## sarS (HTH-type transcriptional regulator SarS), Staphylococcus aureus

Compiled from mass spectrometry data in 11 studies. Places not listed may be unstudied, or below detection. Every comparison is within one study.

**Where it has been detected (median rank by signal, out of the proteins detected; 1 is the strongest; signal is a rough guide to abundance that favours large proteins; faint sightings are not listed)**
cultured cells	rank 370 of 1500 (8 studies, middle half 220 to 520)

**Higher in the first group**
ciprofloxacin-resistant vs ciprofloxacin-sensitive strain, both in TSB medium [ciprofloxacin-resistant Staphylococcus aureus (strain NCTC 8325 background) vs ciprofloxacin-sensitive Staphylococcus aureus (strain NCTC 8325 background)]: 1.7x (n=3)
monensin-resistant mutant 2 vs susceptible parent strain [Staphylococcus aureus USA300 JE2 strains grown in Mueller-Hinton broth]: 1.5x (n=2)
monensin-resistant mutant 3 vs susceptible parent strain [Staphylococcus aureus USA300 JE2 strains grown in Mueller-Hinton broth]: 1.6x (n=2)
3.13 µM I16 vs DMSO, exponential phase [Staphylococcus aureus NCTC 8325 cultures in exponential growth phase]: quantified only in 3.13 µM I16 exponential (n=3)

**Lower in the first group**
pooled human serum (2 h) vs RPMI 1640 medium (2 h) [Staphylococcus aureus strain BPH2819 cultured cells]: 2.4x (n=6)
crizotinib (0.5x MIC, 1 h) vs untreated [S. aureus Newman cultured in TSB]: 1.7x (n=3)
crizotinib (0.5x MIC, 2 h) vs untreated [S. aureus Newman cultured in TSB]: 4.1x (n=3)